== Protein content of human Huh7 hepatoma cells grown with DMSO vehicle [1-265 of 7155] ==

Huh7 is a human hepatocellular carcinoma cell line often used as a model of liver cells in culture. These cells were grown for 48 hours with DMSO, the vehicle control in a study of a deubiquitinase-targeting compound. They were then lysed in urea, digested with trypsin and measured by label-free data-independent acquisition.

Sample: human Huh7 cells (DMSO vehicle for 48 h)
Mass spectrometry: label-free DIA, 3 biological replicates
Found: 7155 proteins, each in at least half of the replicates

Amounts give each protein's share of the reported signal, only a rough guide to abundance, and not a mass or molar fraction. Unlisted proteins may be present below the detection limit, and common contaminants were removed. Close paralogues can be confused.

H3-7 Histone H3-7  1.5%
H2AX Histone H2AX  1.5%
H2BC5 Histone H2B type 1-D  1.5%
ACTG1 Actin, cytoplasmic 2  1.3%
H1-4 Histone H1.4  1.1%
H4C1 Histone H4  1%
HSP90AB1 Heat shock protein HSP 90-beta  0.9%
GAPDH Glyceraldehyde-3-phosphate dehydrogenase  0.78%
H2AC11 Histone H2A type 1  0.76%
PTMA Prothymosin alpha  0.69%
HNRNPC Heterogeneous nuclear ribonucleoproteins C1/C2  0.58%
KRT8 Keratin, type II cytoskeletal 8  0.56%
ENO1 Alpha-enolase  0.5%
YWHAE 14-3-3 protein epsilon  0.49%
PFN1 Profilin-1  0.46%
PPIA Peptidyl-prolyl cis-trans isomerase A  0.44%
PKM Pyruvate kinase PKM  0.44%
KRT19 Keratin, type I cytoskeletal 19  0.43%
H3C1 Histone H3.1  0.43%
EEF1A1 Elongation factor 1-alpha 1  0.42%
HSPA8 Heat shock cognate 71 kDa protein  0.42%
TUBA1C Tubulin alpha-1C chain  0.4%
LGALS1 Galectin-1  0.38%
TRAP1 Heat shock protein 75 kDa, mitochondrial  0.34%
CFL1 Cofilin-1  0.33%
RPS27A Ubiquitin-ribosomal protein eS31 fusion protein  0.33%
HSP90B1 Endoplasmin  0.33%
NME2 Nucleoside diphosphate kinase B  0.33%
HNRNPA1 Heterogeneous nuclear ribonucleoprotein A1  0.33%
LDHB L-lactate dehydrogenase B chain  0.32%
PRDX1 Peroxiredoxin-1  0.32%
TUBB4B Tubulin beta-4B chain  0.31%
PIN1 Peptidyl-prolyl cis-trans isomerase NIMA-interacting 1  0.3%
HNRNPA2B1 Heterogeneous nuclear ribonucleoproteins A2/B1  0.3%
KRT18 Keratin, type I cytoskeletal 18  0.29%
HMGA1 High mobility group protein HMG-I/HMG-Y  0.29%
HSPD1 60 kDa heat shock protein, mitochondrial  0.28%
HSP90AA1 Heat shock protein HSP 90-alpha  0.27%
LDHA L-lactate dehydrogenase A chain  0.27%
HSPA5 Endoplasmic reticulum chaperone BiP  0.27%
NPM1 Nucleophosmin  0.27%
H2BC11 Histone H2B type 1-J  0.26%
RPS8 Small ribosomal subunit protein eS8  0.26%
TUBB Tubulin beta chain  0.26%
NCL Nucleolin  0.25%
ALDOA Fructose-bisphosphate aldolase A  0.24%
TUBB3 Tubulin beta-3 chain  0.23%
RPS3 Small ribosomal subunit protein uS3  0.23%
HSPE1 10 kDa heat shock protein, mitochondrial  0.23%
ANXA2 Annexin A2  0.22%
RPLP2 Large ribosomal subunit protein P2  0.22%
RPS18 Small ribosomal subunit protein uS13  0.21%
MDH2 Malate dehydrogenase, mitochondrial  0.21%
EEF2 Elongation factor 2  0.21%
SLC25A3 Solute carrier family 25 member 3  0.2%
TMSB10 Thymosin beta-10  0.2%
RAN GTP-binding nuclear protein Ran  0.2%
EZR Ezrin  0.2%
EIF5A Eukaryotic translation initiation factor 5A-1  0.2%
ACTN4 Alpha-actinin-4  0.2%
RPL13 Large ribosomal subunit protein eL13  0.2%
MIF Macrophage migration inhibitory factor  0.2%
HNRNPH1 Heterogeneous nuclear ribonucleoprotein H  0.2%
CALR Calreticulin  0.19%
TPI1 Triosephosphate isomerase  0.18%
PPIB Peptidyl-prolyl cis-trans isomerase B  0.18%
ATP5F1B ATP synthase F(1) complex subunit beta, mitochondrial  0.18%
HNRNPU Heterogeneous nuclear ribonucleoprotein U  0.18%
H2AZ1 Histone H2A.Z  0.18%
TXN Thioredoxin  0.17%
HNRNPA3 Heterogeneous nuclear ribonucleoprotein A3  0.17%
SLC25A5 ADP/ATP translocase 2  0.17%
STMN1 Stathmin  0.17%
S100A6 Protein S100-A6  0.17%
YWHAZ 14-3-3 protein zeta/delta  0.17%
HNRNPK Heterogeneous nuclear ribonucleoprotein K  0.17%
RPS3A Small ribosomal subunit protein eS1  0.16%
HSPB1 Heat shock protein beta-1  0.16%
RPS25 Small ribosomal subunit protein eS25  0.16%
P4HB Protein disulfide-isomerase  0.16%
ESF1 ESF1 homolog  0.15%
CALM1 Calmodulin-1  0.15%
S100A10 Protein S100-A10  0.15%
PGAM1 Phosphoglycerate mutase 1  0.15%
RPL7A Large ribosomal subunit protein eL8  0.15%
ATP5F1A ATP synthase F(1) complex subunit alpha, mitochondrial  0.15%
HNRNPM Heterogeneous nuclear ribonucleoprotein M  0.15%
RPS14 Small ribosomal subunit protein uS11  0.14%
CANX Calnexin  0.14%
RPL23A Large ribosomal subunit protein uL23  0.14%
XRCC6 X-ray repair cross-complementing protein 6  0.14%
CCT6A T-complex protein 1 subunit zeta  0.14%
FAU Ubiquitin-like FUBI-ribosomal protein eS30 fusion protein  0.13%
HSPA1L Heat shock 70 kDa protein 1-like  0.13%
HSPA9 Stress-70 protein, mitochondrial  0.13%
TPM4 Tropomyosin alpha-4 chain  0.13%
RPL27A Large ribosomal subunit protein uL15  0.13%
ATP5MG ATP synthase F(0) complex subunit g, mitochondrial  0.13%
HMGB1 High mobility group protein B1  0.13%
PDIA3 Protein disulfide-isomerase A3  0.12%
VDAC2 Non-selective voltage-gated ion channel VDAC2  0.12%
FBL rRNA 2'-O-methyltransferase fibrillarin  0.12%
RPS13 Small ribosomal subunit protein uS15  0.12%
DDX5 Probable ATP-dependent RNA helicase DDX5  0.12%
PTGES3 Prostaglandin E synthase 3  0.12%
RPL36 Large ribosomal subunit protein eL36  0.12%
RPL27 Large ribosomal subunit protein eL27  0.12%
TRIM28 Transcription intermediary factor 1-beta  0.12%
RPL13A Large ribosomal subunit protein uL13  0.12%
CAPZB F-actin-capping protein subunit beta  0.12%
RPL6 Large ribosomal subunit protein eL6  0.12%
FSCN1 Fascin  0.11%
PRPF8 Pre-mRNA-processing-splicing factor 8  0.11%
SNRPD2 Small nuclear ribonucleoprotein Sm D2  0.11%
RPL23 Large ribosomal subunit protein uL14  0.11%
CLIC1 Chloride intracellular channel protein 1  0.11%
ARF1 ADP-ribosylation factor 1  0.11%
SFPQ Splicing factor, proline- and glutamine-rich  0.11%
HNRNPD Heterogeneous nuclear ribonucleoprotein D0  0.11%
RPL10A Large ribosomal subunit protein uL1  0.11%
EEF1B2 Elongation factor 1-beta  0.11%
ILF3 Interleukin enhancer-binding factor 3  0.11%
CCT8 T-complex protein 1 subunit theta  0.11%
LMNA Prelamin-A/C  0.11%
SET Protein SET  0.11%
RPS17 Small ribosomal subunit protein eS17  0.11%
RPS4X Small ribosomal subunit protein eS4, X isoform  0.11%
RPL26 Large ribosomal subunit protein uL24  0.11%
RPL18 Large ribosomal subunit protein eL18  0.11%
VDAC1 Non-selective voltage-gated ion channel VDAC1  0.11%
RPS12 Small ribosomal subunit protein eS12  0.11%
AARSD1 Alanyl-tRNA editing protein Aarsd1  0.11%
HNRNPDL Heterogeneous nuclear ribonucleoprotein D-like  0.11%
RPSA Small ribosomal subunit protein uS2  0.11%
TRIM24 Transcription intermediary factor 1-alpha  0.1%
EEF1G Elongation factor 1-gamma  0.1%
RPL4 Large ribosomal subunit protein uL4  0.1%
SOD1 Superoxide dismutase [Cu-Zn]  0.1%
SMARCC1 SWI/SNF complex subunit SMARCC1  0.1%
SRSF1 Serine/arginine-rich splicing factor 1  0.1%
PGP Glycerol-3-phosphate phosphatase  0.1%
FUS RNA-binding protein FUS  0.1%
CCT2 T-complex protein 1 subunit beta  0.1%
CKB Creatine kinase B-type  0.1%
RPS10 Small ribosomal subunit protein eS10  0.1%
PABPC1 Polyadenylate-binding protein 1  0.098%
PGK1 Phosphoglycerate kinase 1  0.098%
AHCY Adenosylhomocysteinase  0.098%
TUBA4A Tubulin alpha-4A chain  0.097%
HSPA1A Heat shock 70 kDa protein 1A  0.097%
SHROOM3 Protein Shroom3  0.097%
RPS7 Small ribosomal subunit protein eS7  0.096%
RPL14 Large ribosomal subunit protein eL14  0.096%
RPLP1 Large ribosomal subunit protein P1  0.096%
MCM7 DNA replication licensing factor MCM7  0.095%
PRDX6 Peroxiredoxin-6  0.094%
DDOST Dolichyl-diphosphooligosaccharide--protein glycosyltransferase 48 kDa subunit  0.093%
GANAB Neutral alpha-glucosidase AB  0.093%
RTN4 Reticulon-4  0.092%
RPL7 Large ribosomal subunit protein uL30  0.092%
PSMA1 Proteasome subunit alpha type-1  0.092%
LRRC1 Leucine-rich repeat-containing protein 1  0.091%
MDH1 Malate dehydrogenase, cytoplasmic  0.091%
LRRFIP2 Leucine-rich repeat flightless-interacting protein 2  0.091%
NME1 Nucleoside diphosphate kinase A  0.09%
RPS6 Small ribosomal subunit protein eS6  0.09%
CPOX Oxygen-dependent coproporphyrinogen-III oxidase, mitochondrial  0.089%
NACA Nascent polypeptide-associated complex subunit alpha, muscle-specific form  0.089%
RPS15A Small ribosomal subunit protein uS8  0.089%
RPS20 Small ribosomal subunit protein uS10  0.089%
SNRNP70 U1 small nuclear ribonucleoprotein 70 kDa  0.088%
LRRC59 Leucine-rich repeat-containing protein 59  0.087%
XRCC5 X-ray repair cross-complementing protein 5  0.086%
PRDX2 Peroxiredoxin-2  0.086%
PTBP1 Polypyrimidine tract-binding protein 1  0.086%
TOP1 DNA topoisomerase 1  0.086%
RPL31 Large ribosomal subunit protein eL31  0.085%
TUFM Elongation factor Tu, mitochondrial  0.085%
RPLP0 Large ribosomal subunit protein uL10  0.085%
RACK1 Small ribosomal subunit protein RACK1  0.084%
PHB1 Prohibitin 1  0.084%
FABP5 Fatty acid-binding protein 5  0.083%
RHOA Transforming protein RhoA  0.082%
SYNE2 Nesprin-2  0.082%
PRDX3 Thioredoxin-dependent peroxide reductase, mitochondrial  0.082%
CCT4 T-complex protein 1 subunit delta  0.082%
CYCS Cytochrome c  0.081%
RPS16 Small ribosomal subunit protein uS9  0.08%
CYC1 Cytochrome c1, heme protein, mitochondrial  0.08%
ATP1B3 Sodium/potassium-transporting ATPase subunit beta-3  0.08%
RPL21 Large ribosomal subunit protein eL21  0.08%
RPS2 Small ribosomal subunit protein uS5  0.08%
COX5B Cytochrome c oxidase subunit 5B, mitochondrial  0.079%
H1-0 Histone H1.0  0.079%
BANF1 Barrier-to-autointegration factor  0.079%
AKAP12 A-kinase anchor protein 12  0.078%
G3BP1 Ras GTPase-activating protein-binding protein 1  0.078%
ARHGDIA Rho GDP-dissociation inhibitor 1  0.077%
RPS26 Small ribosomal subunit protein eS26  0.077%
RBMX RNA-binding motif protein, X chromosome  0.076%
CCT3 T-complex protein 1 subunit gamma  0.076%
CYB5R3 NADH-cytochrome b5 reductase 3  0.076%
DDX3X ATP-dependent RNA helicase DDX3X  0.075%
RPL34 Large ribosomal subunit protein eL34  0.075%
DHX9 ATP-dependent RNA helicase A  0.075%
RPL3 Large ribosomal subunit protein uL3  0.074%
RPL24 Large ribosomal subunit protein eL24  0.074%
ANXA5 Annexin A5  0.074%
RPS19 Small ribosomal subunit protein eS19  0.073%
NONO Non-POU domain-containing octamer-binding protein  0.073%
RPL35A Large ribosomal subunit protein eL33  0.073%
PRIM1 DNA primase small subunit  0.072%
ABCB6 ATP-binding cassette sub-family B member 6  0.072%
RPS21 Small ribosomal subunit protein eS21  0.072%
PCBP2 Poly(rC)-binding protein 2  0.072%
TKT Transketolase  0.071%
RPL12 Large ribosomal subunit protein uL11  0.071%
HNRNPR Heterogeneous nuclear ribonucleoprotein R  0.071%
HNRNPF Heterogeneous nuclear ribonucleoprotein F  0.071%
RPS5 Small ribosomal subunit protein uS7  0.071%
RPL38 Large ribosomal subunit protein eL38  0.07%
MSL1 Male-specific lethal 1 homolog  0.07%
VAT1 Synaptic vesicle membrane protein VAT-1 homolog  0.07%
DDX39B Spliceosome RNA helicase DDX39B  0.07%
PARK7 Parkinson disease protein 7  0.069%
RPL11 Large ribosomal subunit protein uL5  0.069%
PCNA Proliferating cell nuclear antigen  0.069%
GSTP1 Glutathione S-transferase P  0.069%
VCP Transitional endoplasmic reticulum ATPase  0.069%
PSAP Prosaposin  0.069%
SERBP1 SERPINE1 mRNA-binding protein 1  0.069%
CYB5B Cytochrome b5 type B  0.068%
CCT7 T-complex protein 1 subunit eta  0.068%
BAZ1A Bromodomain adjacent to zinc finger domain protein 1A  0.068%
YBX1 Y-box-binding protein 1  0.068%
PCBP1 Poly(rC)-binding protein 1  0.067%
UBE2I SUMO-conjugating enzyme UBC9  0.067%
STIP1 Stress-induced-phosphoprotein 1  0.066%
RPL17 Large ribosomal subunit protein uL22  0.066%
SYNCRIP Heterogeneous nuclear ribonucleoprotein Q  0.066%
EIF4A1 Eukaryotic initiation factor 4A-I  0.066%
ZNF346 Zinc finger protein 346  0.066%
PRMT1 Protein arginine N-methyltransferase 1  0.066%
TCP1 T-complex protein 1 subunit alpha  0.065%
RPL28 Large ribosomal subunit protein eL28  0.065%
LRPPRC Leucine-rich PPR motif-containing protein, mitochondrial  0.065%
RPS28 Small ribosomal subunit protein eS28  0.065%
RPRD2 Regulation of nuclear pre-mRNA domain-containing protein 2  0.065%
MDN1 Midasin  0.064%
KPNB1 Importin subunit beta-1  0.064%
TMPO Lamina-associated polypeptide 2, isoform alpha  0.064%
GSTO1 Glutathione S-transferase omega-1  0.063%
RPL5 Large ribosomal subunit protein uL18  0.063%
PDIA4 Protein disulfide-isomerase A4  0.063%
WDR44 WD repeat-containing protein 44  0.063%
HNRNPL Heterogeneous nuclear ribonucleoprotein L  0.063%
ATP1A1 Sodium/potassium-transporting ATPase subunit alpha-1  0.063%
ELOB Elongin-B  0.063%
MYL6 Myosin light polypeptide 6  0.063%
C1QBP Complement component 1 Q subcomponent-binding protein, mitochondrial  0.063%
PRMT5 Protein arginine N-methyltransferase 5  0.062%
RAC1 Ras-related C3 botulinum toxin substrate 1  0.062%
CLTC Clathrin heavy chain 1  0.062%
AHNAK Neuroblast differentiation-associated protein AHNAK  0.062%
MAGOHB Protein mago nashi homolog 2  0.062%

The most abundant proteins are the ones expected in a growing epithelial cell line: histones, actin, tubulins, chaperones such as HSP90 and HSPA8, and glycolytic enzymes including GAPDH, ENO1 and PKM. The simple-epithelium keratins 8, 18 and 19 are prominent, which fits the hepatocyte origin of Huh7. Some actin and elongation factor isoforms, such as skeletal ACTA1 and EEF1A2, share most of their peptides with the ubiquitous forms, so their ranking may partly reflect ACTG1 and EEF1A1.